Rattus norvegicus Sil1 – Nucleotide exchange factor SIL1 [Q6P6S4]

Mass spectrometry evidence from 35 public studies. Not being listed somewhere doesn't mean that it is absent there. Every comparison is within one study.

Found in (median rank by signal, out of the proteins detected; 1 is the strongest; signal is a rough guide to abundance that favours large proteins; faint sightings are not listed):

• cultured neuronal cells: #300 of 6300 (1 study)
• spermatids: #290 of 4200 (1 study)
• spermatocytes: #520 of 4300 (1 study)
• testis: #770 of 3000 (4 studies, 580 to 950)
• neurointermediate lobe of pituitary: #1300 of 7400 (2 studies, 1200 to 1400)
• prostate: #1200 of 3900 (1 study)
• INS-1E cells: #2000 of 10000 (1 study)
• liver: #1700 of 4100 (5 studies, 1400 to 2900)
• Sertoli cells: #1800 of 4400 (1 study)
• RCS cells: #1700 of 3400 (1 study)
• R28 cells: #2000 of 4200 (1 study)
• ovary: #1500 of 2400 (1 study)
• cardiomyocyte-neuron co-culture: #1600 of 2500 (1 study)
• INS-1 832/13 cells: #1900 of 3200 (1 study)
• glomerulus: #2600 of 6200 (1 study)
• kidney tubules: #2900 of 5900 (1 study)
• left atrium: #2900 of 5600 (1 study)
• astrocytes: #2400 of 3700 (1 study)
• right atrium: #3100 of 5700 (1 study)
• spinal cord: #3400 of 6200 (3 studies, 2500 to 4000)
• kidney: #3700 of 7300 (3 studies, 3100 to 4400)
• cardiomyocytes: #2800 of 4000 (1 study)
• right ventricle: #3400 of 5300 (1 study)
• heart: #3800 of 6500 (2 studies, 3600 to 4000)
• heart primordium: #4100 of 7200 (1 study)
• bone marrow mesenchymal stromal cells: #4100 of 7300 (1 study)
• lung: #4200 of 7600 (2 studies, 3100 to 5400)
• left ventricle: #3800 of 5400 (1 study)
• primitive heart tube: #4500 of 7100 (1 study)
• frontal cortex: #4500 of 6700 (1 study)

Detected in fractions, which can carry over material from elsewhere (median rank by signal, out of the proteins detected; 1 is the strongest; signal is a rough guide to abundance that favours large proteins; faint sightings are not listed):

• INS-1E cells, membranes: #1200 of 9300 (1 study)
• INS-1E cells, nucleus: #1700 of 9300 (1 study)
• liver, microsomes: #1500 of 5400 (1 study)

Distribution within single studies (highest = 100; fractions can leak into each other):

• left atrium 100, right atrium 86, right ventricle 60, left ventricle 45
• testis 100, liver 18, kidney 9, spleen 7, down to brain 5
• fractions of INS-1E cells: membranes 100, nucleus 86, whole 55, cytoplasm 2

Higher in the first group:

• liver of adult female Wistar rats; pregnancy (day 18 of gestation) vs non-pregnant: 1.6x (n=7)

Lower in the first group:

• rat INS-1E insulinoma cells; thapsigargin 200 nM (16 h) vs untreated: 1.3x (n=2)
• rat INS-1E insulinoma cells; thapsigargin 200 nM (24 h) vs untreated: 1.5x (n=2)

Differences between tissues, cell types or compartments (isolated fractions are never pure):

• Rattus norvegicus INS-1E cells; cytoplasm vs total lysate: 28x lower (n=3)
• heart tissue of rats; left atrium vs left ventricle: 2.2x higher (n=3)
• Rattus norvegicus; testis vs liver, both fresh frozen: 6.7x higher (n=4)
• Rattus norvegicus; testis vs kidney: 5.6x higher (n=4)
• Rattus norvegicus; testis vs liver: 4.1x higher (n=3)